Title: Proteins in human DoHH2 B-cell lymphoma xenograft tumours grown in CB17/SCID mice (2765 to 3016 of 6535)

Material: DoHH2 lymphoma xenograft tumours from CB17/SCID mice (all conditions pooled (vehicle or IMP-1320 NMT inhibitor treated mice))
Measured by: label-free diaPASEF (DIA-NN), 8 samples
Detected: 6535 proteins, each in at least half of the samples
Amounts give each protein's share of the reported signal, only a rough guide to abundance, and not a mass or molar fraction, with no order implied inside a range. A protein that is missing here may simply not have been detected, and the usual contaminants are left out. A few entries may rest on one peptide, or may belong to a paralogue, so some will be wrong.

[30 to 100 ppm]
Gene,Protein name
ABHD11,sn-1-specific diacylglycerol lipase ABHD11
ACOX3,Peroxisomal acyl-coenzyme A oxidase 3
ADA,Adenosine deaminase
AKAP8L,A-kinase anchor protein 8-like
ALOX5,Polyunsaturated fatty acid 5-lipoxygenase
ANXA5,Annexin A5
AP3B1,AP-3 complex subunit beta-1
APMAP,Adipocyte plasma membrane-associated protein
ASAH1,Acid ceramidase
ASPH,Aspartyl/asparaginyl beta-hydroxylase
ATF7IP,Activating transcription factor 7-interacting protein 1
ATG7,Ubiquitin-like modifier-activating enzyme ATG7
BAZ1B,Tyrosine-protein kinase BAZ1B
BCAP31,B-cell receptor-associated protein 31
C1QB,Complement C1q subcomponent subunit B
C8orf33,UPF0488 protein C8orf33
CAMK2G,Calcium/calmodulin-dependent protein kinase type II subunit gamma
CAPN2,Calpain-2 catalytic subunit
CAPNS1,Calpain small subunit 1
CARMIL2,"Capping protein, Arp2/3 and myosin-I linker protein 2"
CASP6,Caspase-6
CAVIN3,Caveolae-associated protein 3
CD79A,B-cell antigen receptor complex-associated protein alpha chain
CDK11A/CDK11B,Cyclin-dependent kinase 11A
CEP97,Centrosomal protein of 97 kDa
CISD1,CDGSH iron-sulfur domain-containing protein 1
COMT,Catechol O-methyltransferase
COX19,Cytochrome c oxidase assembly protein COX19
CPSF4,Cleavage and polyadenylation specificity factor subunit 4
CREBBP/EP300,CREB-binding protein
CSNK1A1/CSNK1A1L,Casein kinase I isoform alpha
CTCF/CTCFL,Transcriptional repressor CTCF
CTSC,Dipeptidyl peptidase 1
CTU1,Cytoplasmic tRNA 2-thiolation protein 1
DCTN5,Dynactin subunit 5
DDAH2,Putative hydrolase DDAH2
DHTKD1,2-oxoadipate dehydrogenase complex component E1
DHX16,Pre-mRNA-splicing factor ATP-dependent RNA helicase DHX16
DIDO1,Death-inducer obliterator 1
DIP2B,Disco-interacting protein 2 homolog B
DNAJC9,DnaJ homolog subfamily C member 9
EIPR1,EARP and GARP complex-interacting protein 1
ELP6,Elongator complex protein 6
EZH2,Histone-lysine N-methyltransferase EZH2
FABP3,"Fatty acid-binding protein, heart"
FAH,Fumarylacetoacetase
FAHD1,"Oxaloacetate tautomerase FAHD1, mitochondrial"
FCRLA,Fc receptor-like A
FKBP9,Peptidyl-prolyl cis-trans isomerase FKBP9
FLOT2,Flotillin-2
FNBP4,Formin-binding protein 4
FNTB,Protein farnesyltransferase subunit beta
FRG1,Protein FRG1
GATC,"Glutamyl-tRNA(Gln) amidotransferase subunit C, mitochondrial"
GCC1,GRIP and coiled-coil domain-containing protein 1
GLA,Alpha-galactosidase A
GLE1,mRNA export factor GLE1
GOLGB1,Golgin subfamily B member 1
GOPC,Golgi-associated PDZ and coiled-coil motif-containing protein
GOSR1,Golgi SNAP receptor complex member 1
GTF2F2,General transcription factor IIF subunit 2
GTF3C4,General transcription factor 3C polypeptide 4
GTPBP10,GTP-binding protein 10
HEXIM1,Protein HEXIM1
HK1,Hexokinase-1
HLA-DPB1,"HLA class II histocompatibility antigen, DP beta 1 chain"
HSDL2,Hydroxysteroid dehydrogenase-like protein 2
HSPBP1,Hsp70-binding protein 1
IFI44,Interferon-induced protein 44
INPP5B,"Type II inositol 1,4,5-trisphosphate 5-phosphatase"
INTS13,Integrator complex subunit 13
IPO4,Importin-4
KANK1,KN motif and ankyrin repeat domain-containing protein 1
KBTBD11,Kelch repeat and BTB domain-containing protein 11
KDM4B,Lysine-specific demethylase 4B
KIF16B,Kinesin-like protein KIF16B
KIF20B,Kinesin-like protein KIF20B
KMO,Kynurenine 3-monooxygenase
LAPTM5,Lysosomal-associated transmembrane protein 5
LENG1,Leukocyte receptor cluster member 1
LETM1,Mitochondrial proton/calcium exchanger protein
MACROD1,ADP-ribose glycohydrolase MACROD1
MAD1L1,Mitotic spindle assembly checkpoint protein MAD1
MAP3K20,Mitogen-activated protein kinase kinase kinase 20
MAU2,MAU2 chromatid cohesion factor homolog
MED15,Mediator of RNA polymerase II transcription subunit 15
MEPCE,7SK snRNA methylphosphate capping enzyme
MLH1,DNA mismatch repair protein Mlh1
MOGS,Mannosyl-oligosaccharide glucosidase
MRPL35,Large ribosomal subunit protein bL35m
MRPS11,Small ribosomal subunit protein uS11m
MSTO1,Protein misato homolog 1
MTA3,Metastasis-associated protein MTA3
MTM1,Myotubularin
MTPAP,"Poly(A) RNA polymerase, mitochondrial"
MYH11,Myosin-11
MYO9B,Unconventional myosin-IXb
NAA20,N-alpha-acetyltransferase 20
NDUFAF3,NADH dehydrogenase [ubiquinone] 1 alpha subcomplex assembly factor 3
NIFK,MKI67 FHA domain-interacting nucleolar phosphoprotein
NMD3,60S ribosomal export protein NMD3
NOP16,Nucleolar protein 16
OPLAH,5-oxoprolinase
PANK4,4'-phosphopantetheine phosphatase
PCCA,"Propionyl-CoA carboxylase alpha chain, mitochondrial"
PEG10,Retrotransposon-derived protein PEG10
PEX19,Peroxisomal biogenesis factor 19
PHF3,PHD finger protein 3
PI4KB,Phosphatidylinositol 4-kinase beta
PKIG,cAMP-dependent protein kinase inhibitor gamma
PLOD1,"Procollagen-lysine,2-oxoglutarate 5-dioxygenase 1"
POMP,Proteasome maturation protein
PRKCD,Protein kinase C delta type
PRKRA,Interferon-inducible double-stranded RNA-dependent protein kinase activator A
PRPF39,Pre-mRNA-processing factor 39
PRPF40A,Pre-mRNA-processing factor 40 homolog A
PSMC3IP,Homologous-pairing protein 2 homolog
PTK2,Focal adhesion kinase 1
RAB22A/RAB31,Ras-related protein Rab-22A
RAP2C/RAP2B/RAP2A,Ras-related protein Rap-2c
RBM10,RNA-binding protein 10
RBM26,RNA-binding protein 26
RGS10,Regulator of G-protein signaling 10
RIPK1,Receptor-interacting serine/threonine-protein kinase 1
RNF214,RING finger protein 214
RWDD4,RWD domain-containing protein 4
SACM1L,Phosphatidylinositol-3-phosphatase SAC1
SAP130,Histone deacetylase complex subunit SAP130
SAP18,Histone deacetylase complex subunit SAP18
SEC61B,Protein transport protein Sec61 subunit beta
SEPTIN8,Septin-8
SERPING1,Plasma protease C1 inhibitor
SHCBP1,SHC SH2 domain-binding protein 1
SKA3,Spindle and kinetochore-associated protein 3
SLC29A1,Equilibrative nucleoside transporter 1
SNF8,Vacuolar-sorting protein SNF8
SP3,Transcription factor Sp3
SPDL1,Protein Spindly
STXBP3,Syntaxin-binding protein 3
TANGO2,Transport and Golgi organization protein 2 homolog
TBCE,Tubulin-specific chaperone E
THOC2,THO complex subunit 2
TLE3/TLE4/TLE1,Transducin-like enhancer protein 3
TRAF2,TNF receptor-associated factor 2
UBA7,Ubiquitin-like modifier-activating enzyme 7
UBE4A,Ubiquitin conjugation factor E4 A
UBXN7,UBX domain-containing protein 7
UPF3B,Regulator of nonsense transcripts 3B
WARS2,"Tryptophan--tRNA ligase, mitochondrial"
WDR11,WD repeat-containing protein 11
WDR36,WD repeat-containing protein 36
WNK1,Serine/threonine-protein kinase WNK1
XPO1,Exportin-1
ZC3H13,Zinc finger CCCH domain-containing protein 13
ZNF830,Zinc finger protein 830

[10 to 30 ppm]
Symbol,Description
ACACA,Acetyl-CoA carboxylase 1
ACSL1,Long-chain-fatty-acid--CoA ligase 1
AKT2,RAC-beta serine/threonine-protein kinase
ANLN,Anillin
ARFIP1,Arfaptin-1
ARHGEF2,Rho guanine nucleotide exchange factor 2
ARIH2,E3 ubiquitin-protein ligase ARIH2
ARMC6,Armadillo repeat-containing protein 6
ATE1,Arginyl-tRNA--protein transferase 1
BCKDK,Branched-chain alpha-ketoacid dehydrogenase kinase
BID,BH3-interacting domain death agonist
BLNK,B-cell linker protein
CBLL1,E3 ubiquitin-protein ligase Hakai
CCDC28A,Coiled-coil domain-containing protein 28A
CHTOP,Chromatin target of PRMT1 protein
DDX3X,ATP-dependent RNA helicase DDX3X
DHRS11,Dehydrogenase/reductase SDR family member 11
EEPD1,Endonuclease/exonuclease/phosphatase family domain-containing protein 1
EIF2B2,Translation initiation factor eIF2B subunit beta
ELMO1/ELMO2,Engulfment and cell motility protein 1
FAM91A1,Protein FAM91A1
FARS2,"Phenylalanine--tRNA ligase, mitochondrial"
FKBP10,Peptidyl-prolyl cis-trans isomerase FKBP10
FOXO1,Forkhead box protein O1
FUCA1,Tissue alpha-L-fucosidase
GCC2,GRIP and coiled-coil domain-containing protein 2
GLCCI1,Glucocorticoid-induced transcript 1 protein
GNB1,Guanine nucleotide-binding protein G(I)/G(S)/G(T) subunit beta-1
GNB1L,Guanine nucleotide-binding protein subunit beta-like protein 1
GTF2H2/GTF2H2C,General transcription factor IIH subunit 2
GYG2,Glycogenin-2
HIF1AN,Hypoxia-inducible factor 1-alpha inhibitor
HMGCL,"Hydroxymethylglutaryl-CoA lyase, mitochondrial"
HPF1,Histone PARylation factor 1
INPP1,Inositol polyphosphate 1-phosphatase
KIF5C,Kinesin heavy chain isoform 5C
L2HGDH,"L-2-hydroxyglutarate dehydrogenase, mitochondrial"
LMCD1,LIM and cysteine-rich domains protein 1
MEF2D,Myocyte-specific enhancer factor 2D
METTL26,Methyltransferase-like 26
MFF,Mitochondrial fission factor
MPC2,Mitochondrial pyruvate carrier 2
MRPL2,Large ribosomal subunit protein uL2m
MRPS18A,Large ribosomal subunit protein mL66
MRPS5,Small ribosomal subunit protein uS5m
MRTFB,Myocardin-related transcription factor B
MSRB2,"Methionine-R-sulfoxide reductase B2, mitochondrial"
NCOA5,Nuclear receptor coactivator 5
NPM3,Nucleoplasmin-3
NUP133,Nuclear pore complex protein Nup133
NUP210,Nuclear pore membrane glycoprotein 210
OPA1,"Dynamin-like GTPase OPA1, mitochondrial"
P4HA2,Prolyl 4-hydroxylase subunit alpha-2
PAXX,Protein PAXX
PCID2,PCI domain-containing protein 2
PDS5A,Sister chromatid cohesion protein PDS5 homolog A
PGRMC2,Membrane-associated progesterone receptor component 2
PHF23,PHD finger protein 23
PICALM/SNAP91,Phosphatidylinositol-binding clathrin assembly protein
PIK3C3,Phosphatidylinositol 3-kinase catalytic subunit type 3
PKN1,Serine/threonine-protein kinase N1
PPP3R1,Calcineurin subunit B type 1
PRPF18,Pre-mRNA-splicing factor 18
PRXL2B,Prostamide/prostaglandin F synthase
RBM15,RNA-binding protein 15
RECQL5,ATP-dependent DNA helicase Q5
RERE,Arginine-glutamic acid dipeptide repeats protein
RHOG,Rho-related GTP-binding protein RhoG
SAMD1,Sterile alpha motif domain-containing protein 1
SH3BP1/BARGIN,SH3 domain-binding protein 1
SHKBP1/KCTD3,SH3KBP1-binding protein 1
SLC2A1,"Solute carrier family 2, facilitated glucose transporter member 1"
SLX9,Ribosome biogenesis protein SLX9 homolog
SMARCAL1,SWI/SNF-related matrix-associated actin-dependent regulator of chromatin subfamily A-like protein 1
SNX27,Sorting nexin-27
SORD,Sorbitol dehydrogenase
SRR,Serine racemase
STAT2,Signal transducer and activator of transcription 2
SYNGR2,Synaptogyrin-2
TACC1/TACC2,Transforming acidic coiled-coil-containing protein 1
TAF15,TATA-binding protein-associated factor 2N
TAP2,Antigen peptide transporter 2
TBC1D22A,TBC1 domain family member 22A
TFDP1,Transcription factor Dp-1
THNSL1,Threonine synthase-like 1
THOC1,THO complex subunit 1
TIMM50,Mitochondrial import inner membrane translocase subunit TIM50
TIPIN,TIMELESS-interacting protein
TNPO2,Transportin-2
UIMC1,BRCA1-A complex subunit RAP80
USP4,Ubiquitin carboxyl-terminal hydrolase 4
VPS36,Vacuolar protein-sorting-associated protein 36
WAPL,Wings apart-like protein homolog
WDR33,pre-mRNA 3' end processing protein WDR33
XPO6,Exportin-6
ZFP91,E3 ubiquitin-protein ligase ZFP91
ZNF598,E3 ubiquitin-protein ligase ZNF598